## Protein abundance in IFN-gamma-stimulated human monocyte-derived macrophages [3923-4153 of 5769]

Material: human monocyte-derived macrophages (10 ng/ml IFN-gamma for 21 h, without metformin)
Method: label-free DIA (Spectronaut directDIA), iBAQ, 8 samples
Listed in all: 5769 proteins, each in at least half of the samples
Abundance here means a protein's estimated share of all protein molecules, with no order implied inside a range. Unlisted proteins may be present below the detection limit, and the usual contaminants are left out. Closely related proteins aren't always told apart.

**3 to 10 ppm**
AAAS
AASDHPPT
ABCB10
ABHD17B
ABHD6
ADCY7
AFTPH
AHR
AMFR
ANKHD1
ARAF
ARHGAP22
ARID3A
ARMH3
ATG101
ATP11A
ATP6V0A2
ATXN2
BAG1
BCAP29
BCKDHB
BCL2L14
BLTP3B
BNIP2
BOLA3
BSDC1
C4A
CBLL1
CCDC25
CCNY
CDC42BPB
CDC73
CDK1
CDKN2AIPNL
CEP135
CGAS
CHM
CHMP7
CLUH
CMTM3
COG8
CPEB4
CRTC1
CSNK1G1
CSTF2T
DDX3Y
DHX36
DLGAP4
DNAJB4
DNMT1
EEF2K
EEPD1
EFL1
ELF1
ELP1
EMB
ERGIC2
EXOC6
EXOSC5
FAM168A
FAR1
FHIT
FIBP
FLAD1
FN3KRP
FOXK1
FRYL
GALNT6
GBP7
GCC1
GDAP1
GDPD1
GFER
GGPS1
GLIPR1
GLMN
GNL1
GOLGA1
GSDMA
HAAO
HDAC6
HDDC3
HIF1AN
HPS3
HSCB
IBA57
IGFBP4
IL3RA
IMPACT
INPP5K
IPO4
IRF1
ITGA2
KIAA1143
KTI12
L2HGDH
LARP4
LCLAT1
LDAF1
LILRA3
LIMK1
LIN7C
LRRC57
LSG1
MAD1L1
MAK16
MAN1A1
MCM3
MCOLN1
MDP1
MILR1
MINK1
MIOS
MON2
MRPL16
MRPL28
MRPL33
MRPL47
MRPS15
MTR
N4BP1
NAA30
NAT10
NAXD
NDRG2
NECAP1
NEK6
NELFE
NME4
NOC2L
NT5DC1
NUDT14
NUP214
NXT2
P2RY11
PANX1
PAPOLA
PARN
PEDS1
PEX19
PIK3CD
PIP4P2
PKLR
PLD2
POLR2J
POU2F1
PPIE
PPIP5K2
PPP2R2D
PPP2R5A
PPP6R2
PPP6R3
PPTC7
PSIP1
PSMG3
PTEN
PTPMT1
PTPN18
RAB42
RAP1GAP2
RAPGEF1
RAPH1
RASA3
RASSF5
RBM7
RBP7
RHBDF2
RIOX1
RMND1
RNF113A
RNF40
RPAP3
RPP30
RRS1
SASH1
SAT2
SCAF4
SCRIB
SCRN2
SEC22A
SELENOO
SEPHS2
SETD7
SIPA1L1
SKIC3
SLC15A4
SLC1A5
SLC2A3
SLC2A5
SLC33A1
SLC37A4
SLC44A1
SMARCA4
SNIP1
SNTB2
SNX20
SPG11
SPRYD7
STK38L
STRIP1
SYS1
TAF10
TAPT1
TBCC
TCEAL3
TCP11L1
TIFA
TMBIM6
TMEM120A
TMEM179B
TMOD2
TNPO3
TOX4
TP53BP1
TP53INP2
TPD52
TRAPPC10
TRIM47
TRIM56
TTC19
TTC38
UBAC2
UBASH3B
UNC119
USP24
UXS1
XPOT
XRCC1
YTHDC2
ZFR
ZNF22